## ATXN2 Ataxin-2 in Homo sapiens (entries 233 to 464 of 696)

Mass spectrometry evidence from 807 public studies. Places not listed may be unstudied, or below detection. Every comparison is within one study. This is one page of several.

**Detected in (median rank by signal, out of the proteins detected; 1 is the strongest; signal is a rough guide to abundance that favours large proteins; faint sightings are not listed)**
aortic smooth muscle cells  #2200 of 5300 (1 study)
NCI-H23 cells  #2400 of 6100 (2 studies, 1700 to 3100)
prostate cancer cells  #2800 of 8400 (2 studies, 2800 to 2900)
H226 cells  #1700 of 3100 (1 study)
mammary epithelial and breast cancer cell lines  #2000 of 4300 (1 study)
SK-MEL-239 cells  #2100 of 4700 (1 study)
T47D cells  #2300 of 5700 (4 studies, 2000 to 3100)
Ramos cells  #2500 of 6700 (2 studies)
Tig120 fibroblasts  #1800 of 3500 (1 study)
A549-ACE2 cells (Homo sapiens with Severe acute respiratory syndrome coronavirus 2)  #2300 of 5700 (3 studies, 450 to 2500)
MDA-MB-468 cells  #2400 of 6200 (4 studies, 1700 to 3200)
brain endothelial cells  #2900 of 8500 (1 study)
HT-29 cells  #2700 of 7500 (5 studies, 940 to 4300)
alveolar type 2 epithelial cells  #1600 of 2600 (1 study)
A549 cells (Homo sapiens with Influenza B virus)  #2300 of 5300 (1 study)
NT2-D1 cells  #2200 of 4800 (1 study)
ABC-1 cells  #1800 of 3300 (1 study)
RMG-1 cells  #1600 of 2500 (1 study)
iPSC-derived cardiomyocyte differentiation culture  #2100 of 4400 (1 study)
C-28/I2 cells  #1900 of 3800 (1 study)
MEL202 R625G-DEG cells  #2800 of 7900 (1 study)
RD cells  #2800 of 7700 (2 studies, 2500 to 3100)
H9 embryonic stem cells  #2100 of 4600 (1 study)
pericytes (Homo sapiens with Severe acute respiratory syndrome coronavirus 2)  #2600 of 6500 (1 study)
HMy2.C1R cells  #2800 of 7700 (1 study)
H4 cells  #2300 of 5100 (1 study)
lung  #3100 of 9800 (2 studies, 2900 to 3400)
hTERT-BJ-5ta fibroblasts  #1500 of 2300 (1 study)
MIA PaCa-2 cells  #2500 of 6100 (7 studies, 1200 to 3800)
CD34+ hematopoietic stem/progenitor cells  #2700 of 7000 (1 study)
MEG-01 cells  #2700 of 7300 (2 studies, 2700 to 2800)
LPS141 cells  #2600 of 6600 (1 study)
SET-2 cells  #2500 of 5900 (1 study)
PNT1A cells  #2300 of 5300 (1 study)
trophoblast stem cells  #2300 of 5200 (2 studies, 2100 to 2600)
cortical organoids  #2200 of 4900 (3 studies, 1800 to 2400)
iPSC-derived cortical neurons  #2200 of 4600 (1 study)
A375 cells  #2500 of 6000 (13 studies, middle half 1900 to 2700)
lung endothelial cells  #3000 of 8500 (1 study)
DAOY cells  #2700 of 7000 (1 study)
embryonic stem cells  #2700 of 7200 (5 studies, 1200 to 3400)
SW620 cells  #2600 of 6700 (4 studies, 1700 to 3600)
skeletal muscle myotubes  #1900 of 3300 (1 study)
pericytes (Homo sapiens with Human immunodeficiency virus 1 with Severe acute respiratory syndrome coronavirus 2)  #2600 of 6500 (1 study)
bone marrow mesenchymal stromal cells  #2500 of 5800 (1 study)
NCI-H1975 cells  #2900 of 7900 (1 study)
iPSC-derived endothelial cells  #2700 of 6700 (1 study)
HLE-B3 cells  #2200 of 4600 (1 study)
kidney endothelial cells  #3000 of 8500 (1 study)
SK-N-BE(2)-C cells  #2300 of 4700 (1 study)
neural stem cells  #3000 of 8400 (2 studies, 2800 to 3300)
RPTEC/TERT1 cells  #2100 of 4000 (1 study)
fibroblasts  #2700 of 6800 (5 studies, 960 to 3200)
A549-ACE2 cells (Homo sapiens with Severe acute respiratory syndrome-related coronavirus)  #2500 of 5700 (1 study)
SaOS-2 cells  #2800 of 7000 (1 study)
medulloblastoma tumor  #3000 of 8300 (1 study)
Caco-2 cells  #2400 of 5200 (5 studies, 1500 to 2900)
pericytes  #2700 of 6500 (1 study)
gingival fibroblasts (Homo sapiens with Human alphaherpesvirus 1)  #2400 of 5200 (1 study)
NCI-H838 cells  #1900 of 3100 (1 study)
cardiac endothelial cells  #3000 of 8400 (1 study)
PC-3 cells  #2800 of 6900 (7 studies, 1700 to 5100)
U-87 MG cells  #3000 of 7900 (2 studies, 2500 to 3400)
gastric cancer cell lines  #2900 of 7500 (1 study)
brain organoids (Homo sapiens with Oropouche virus)  #2400 of 5200 (1 study)
prefrontal cortex  #3100 of 8500 (1 study)
OCI-Ly1 cells  #3000 of 7900 (1 study)
aortic endothelial cells  #2600 of 6100 (2 studies, 2500 to 2700)
NB4 cells  #2600 of 6000 (1 study)
SCC61 cells  #1900 of 3300 (1 study)
imBMEP-A cells  #2000 of 3500 (1 study)
podocytes  #1800 of 2900 (1 study)
A549-ACE2 cells  #2500 of 5700 (3 studies, 440 to 2600)
cytotrophoblast progenitor cells  #1800 of 2900 (1 study)
induced hepatocytes  #2600 of 5900 (1 study)
DLD-1 cells  #2300 of 4600 (7 studies, 1500 to 3500)
glioblastoma stem cells  #2000 of 3400 (1 study)
Jurkat cells  #2800 of 7000 (10 studies, middle half 2100 to 3200)
endothelial colony forming cells  #3100 of 8300 (1 study)
HUVEC-CS cells  #2600 of 5900 (1 study)
NCI-H292 cells  #2600 of 6000 (1 study)
breast  #2600 of 5900 (1 study)
GAMG cells  #2900 of 7000 (2 studies, 2700 to 3000)
coronary artery endothelial cells  #2400 of 4800 (2 studies, 2300 to 2400)
synovial fibroblasts  #2600 of 6000 (1 study)
TT cells  #3100 of 8100 (1 study)
endothelial cells  #2300 of 4300 (1 study)
U251 cells  #2800 of 6600 (2 studies, 2300 to 3300)
colon organoids  #2500 of 5400 (2 studies, 2200 to 2900)
BeWo b30 cells  #2200 of 4000 (1 study)
NCI-H1650 cells  #2000 of 3300 (1 study)
skeletal muscle  #2500 of 5100 (1 study)
LS1034 cells  #3100 of 7900 (1 study)
T cells  #2200 of 4100 (2 studies)
Panc-1 cells  #2800 of 6200 (6 studies, 1400 to 4100)
H4 neuroglioma cells  #2100 of 3500 (1 study)
prostate tumor orthograft (Homo sapiens with Mus musculus)  #1800 of 2700 (1 study)
bone marrow plasma cells  #2300 of 4400 (2 studies, 1600 to 3100)
IMR-32 cells  #2000 of 3200 (1 study)
SW48 cells  #2100 of 3400 (1 study)
SW480 cells  #3000 of 7400 (6 studies, 1400 to 4500)
MNT-1 cells  #2700 of 5800 (2 studies, 1900 to 3400)
KG-1a cells  #2700 of 6000 (1 study)
pancreatic tumor  #3200 of 8200 (2 studies, 3000 to 3500)
HaCaT cells  #3300 of 8400 (3 studies, 1800 to 4800)
HepG2 cells  #3000 of 7200 (15 studies, middle half 2700 to 3500)
HUVEC  #2900 of 6500 (5 studies, 1700 to 3500)
BT40 cells  #2400 of 4600 (1 study)
pancreatic islets  #2600 of 5200 (2 studies, 2000 to 3100)
Caco-2 cells (Homo sapiens with Severe acute respiratory syndrome coronavirus 2)  #2500 of 5100 (4 studies, 2300 to 2900)
EGI-1 cells  #2700 of 5800 (1 study)
Expi293F cells  #2100 of 3400 (1 study)
dorsolateral prefrontal cortex  #1900 of 2800 (1 study)
DKFZ-BT40 cells  #2700 of 5600 (1 study)
THP-1 cells  #2700 of 5500 (14 studies, middle half 2200 to 3000)
HEK293T cells (Homo sapiens with Severe acute respiratory syndrome coronavirus 2)  #2600 of 5200 (1 study)
kidney tubules  #2500 of 5000 (1 study)
neurons  #2800 of 5800 (1 study)
LP-1 cells  #3300 of 8100 (1 study)
NLF cells  #2200 of 3600 (1 study)
right atrium  #2600 of 5200 (2 studies, 2300 to 3000)
QH cells  #2200 of 3500 (1 study)
adipocytes  #2000 of 3000 (1 study)
patient-derived glioblastoma cells  #2300 of 4100 (1 study)
WM239A cells  #3100 of 7200 (1 study)
skin fibroblasts  #2400 of 4300 (8 studies, middle half 1300 to 2600)
OCI-AML2 cells  #2700 of 5200 (2 studies, 2600 to 2700)
liver  #3000 of 6700 (2 studies, 2700 to 3300)
blood platelets  #2400 of 4100 (1 study)
MDA-MB-231-LM2 cells  #2800 of 5600 (1 study)
N/TERT keratinocytes  #2500 of 4700 (1 study)
HPAF-II cells  #2600 of 4900 (1 study)
cancer-associated fibroblasts  #3000 of 6700 (2 studies, 1800 to 4200)
Huh7 xenograft tumor (Homo sapiens with Mus musculus)  #2500 of 4400 (1 study)
KYSE-270 cells  #3400 of 8300 (1 study)
HFF-1 cells (Homo sapiens with Monkeypox virus)  #2100 of 3000 (1 study)
entorhinal cortex  #2600 of 4800 (1 study)
KG-1 cells  #2900 of 6000 (1 study)
SIG-M5 cells  #2900 of 5800 (1 study)
SQ20B cells  #2100 of 3200 (1 study)
COR-L24 cells  #3500 of 8500 (1 study)
NCI-H660 cells  #3700 of 9500 (1 study)
LNCaP cells  #2900 of 6000 (7 studies, 1300 to 3500)
MCF10A cells  #3200 of 7200 (5 studies, 1600 to 4300)
enteroids  #3000 of 6300 (1 study)
EA.hy926 cells  #3400 of 7900 (2 studies, 2900 to 3800)
ECRF24 cells  #2200 of 3300 (1 study)
hematopoietic stem cells  #2200 of 3500 (1 study)
Caki-1 cells  #2200 of 3400 (1 study)
iPS cells  #3200 of 7100 (2 studies, 3000 to 3500)
WPMY-1 cells  #2100 of 3100 (1 study)
pancreatic cancer cells  #3200 of 7000 (2 studies, 2900 to 3500)
JSQ-3 cells  #2200 of 3300 (1 study)
choroid plexus organoids  #3100 of 6300 (1 study)
RS4;11 cells  #2900 of 5800 (1 study)
medulloblastoma  #3400 of 7700 (2 studies, 3000 to 3800)
MV4-11 cells  #3100 of 6300 (6 studies, 2100 to 4200)
OCI-AML3 cells  #2600 of 4300 (3 studies, 1600 to 3000)
CA1 region of hippocampus  #2800 of 5300 (1 study)
Flp-In T-REx 293 cells  #3600 of 8300 (1 study)
SUM159PT cells  #2900 of 5600 (5 studies, 1600 to 3200)
JHOC-5 cells  #3200 of 6900 (2 studies, 3000 to 3500)
BT-474 cells  #3000 of 5800 (4 studies, 2400 to 3700)
kidney cortex  #3100 of 6200 (1 study)
HPNE cells  #2800 of 4900 (1 study)
coronary artery smooth muscle cells  #2400 of 3600 (2 studies, 2100 to 2600)
telencephalic organoids  #3000 of 5900 (1 study)
OCI-AML5 cells  #3000 of 5900 (1 study)
umbilical vein endothelial cells  #3000 of 5900 (3 studies, 3000 to 3500)
left ventricle  #3100 of 6200 (3 studies, 2800 to 3700)
QBI-293 cells  #3300 of 7000 (1 study)
iPSC-derived cardiomyocytes  #3200 of 6400 (4 studies, 3100 to 3700)
iPSC-derived neurons  #3300 of 6800 (6 studies, 2600 to 4300)
AML cells  #3100 of 6200 (2 studies, 3000 to 3200)
MCF-7 cells  #3300 of 6600 (17 studies, middle half 2800 to 4100)
MM6 cells  #3100 of 5900 (1 study)
UM-UC-3 cells  #2900 of 5200 (1 study)
PL-21 cells  #3100 of 5700 (1 study)
brain microvascular endothelial cells  #2900 of 5100 (4 studies, 2600 to 3200)
143B cells  #2700 of 4500 (1 study)
pluripotent stem cell-derived neurons  #2600 of 4100 (1 study)
EOL-1 cells  #3100 of 5900 (1 study)
iPSC-derived dopaminergic neurons  #3800 of 8800 (1 study)
adrenal gland  #3400 of 6900 (2 studies, 3200 to 3600)
bladder cancer cell lines  #2900 of 4900 (1 study)
SK-HEP-1 cells  #2500 of 3600 (1 study)
double-positive cells  #3100 of 5800 (1 study)
HD-MB03 cells  #2700 of 4300 (2 studies, 2200 to 3300)
ChiPS4 cells  #2600 of 3900 (1 study)
hippocampus  #2700 of 4200 (3 studies, 2100 to 2900)
NCI-H2030 cells  #3100 of 5600 (2 studies)
Mono-Mac-6 cells  #3200 of 6000 (1 study)
MelJuSo cells  #3000 of 5000 (2 studies, 2100 to 3900)
Merkel cell carcinoma xenograft tumor (Homo sapiens with Mus musculus)  #4400 of 11000 (1 study)
neural progenitor cells  #3600 of 7300 (3 studies, 3300 to 3900)
MOLM-13 cells  #3700 of 7600 (2 studies, 3500 to 3900)
lentoid bodies  #4000 of 8700 (1 study)
SNU-387 cells  #3400 of 6300 (2 studies, 2700 to 4000)
keratinocytes  #2800 of 4200 (4 studies, 2000 to 3200)
HL-60 cells  #3200 of 5700 (3 studies, 1600 to 3500)
retinal pigment epithelium  #3600 of 7100 (1 study)
TEX cells  #3500 of 6800 (1 study)
diffuse intrinsic pontine glioma cells  #2800 of 4100 (1 study)
OKF6/TERT1 cells  #2800 of 4100 (1 study)
mature monocyte-derived dendritic cells (Homo sapiens with human herpesvirus 2)  #2700 of 3800 (1 study)
ovarian tumor  #3700 of 7300 (3 studies, 2600 to 5500)
SiHa cells (Homo sapiens with Human papillomavirus type 16)  #2700 of 3900 (1 study)
ML-2 cells  #3300 of 5800 (1 study)
ME-1 cells  #3300 of 5800 (1 study)
ES-2 cells  #3000 of 4800 (1 study)
tumor pericytes  #3200 of 5600 (1 study)
colorectal tumor  #4300 of 10000 (1 study)
THP-1 macrophages  #3300 of 5500 (4 studies, 1100 to 3800)
PLB-985 cells  #3400 of 5900 (1 study)
pluripotent stem cells  #3300 of 5600 (1 study)
THP-1 cells (Homo sapiens with Semliki Forest virus)  #3100 of 4900 (1 study)
granulosa cells  #2900 of 4200 (2 studies, 1800 to 3900)
white matter  #3600 of 6900 (1 study)
pancreatic stellate cells  #2900 of 4200 (1 study)
MFM223 and MDA-MB-231 cells  #3700 of 6900 (1 study)
breast tumor  #3400 of 5800 (2 studies, 3100 to 3600)
HBEC3-KT cells  #3000 of 4600 (1 study)
left atrium  #3200 of 5300 (1 study)
perirhinal cortex  #3100 of 4900 (1 study)
NIH:OVCAR-3 cells  #3100 of 4900 (1 study)
cerebral cortex  #3500 of 6200 (2 studies, 2900 to 4100)
cervical squamous cell carcinoma cells  #3600 of 6300 (1 study)
pleura  #3300 of 5500 (1 study)
nasal epithelium ALI culture  #2900 of 4300 (1 study)
esophagus  #3500 of 6000 (1 study)
hESC-derived organoids  #3800 of 7200 (1 study)
colon goblet cells  #3700 of 6800 (1 study)